## PRA1 family protein (Jwa) in Drosophila melanogaster

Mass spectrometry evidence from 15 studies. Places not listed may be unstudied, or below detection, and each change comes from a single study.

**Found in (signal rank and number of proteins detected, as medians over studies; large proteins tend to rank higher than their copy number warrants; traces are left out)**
- prepupa | no. 270 of 6900 (1 study)
- larva | no. 320 of 5100 (2 studies, 160 to 480)
- S2R+ cells | no. 500 of 4200 (1 study)
- midgut | no. 530 of 1900 (2 studies, 490 to 570)
- male accessory gland | no. 610 of 1600 (1 study)
- trachea | no. 480 of 700 (1 study)
- head | no. 1500 of 5100 (2 studies)
- flight muscle | no. 1000 of 2200 (1 study)
- testis | no. 1900 of 5700 (1 study)
- whole body | no. 1500 of 3100 (3 studies, 320 to 1800)

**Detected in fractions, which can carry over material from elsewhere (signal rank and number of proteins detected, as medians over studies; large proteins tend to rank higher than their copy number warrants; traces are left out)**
- L2-4 cells, soluble nuclear extract | no. 130 of 3800 (1 study)
- L2-4 cells, membranes | no. 150 of 3900 (1 study)
- S2 cells, lipid droplets | no. 190 of 4100 (1 study)
- L2-4 cells, chromatin | no. 190 of 3400 (1 study)
- L2-4 cells, final pellet | no. 220 of 3300 (1 study)
- L2-4 cells, cytoplasm | no. 460 of 3300 (1 study)

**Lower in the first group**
- dissected guts of adult male Drosophila melanogaster | P. entomophila infection (16 h) vs uninfected | 1.6× (n=5)
- dissected guts of adult female Drosophila melanogaster | P. entomophila infection (16 h) vs uninfected | 3.2× (n=5)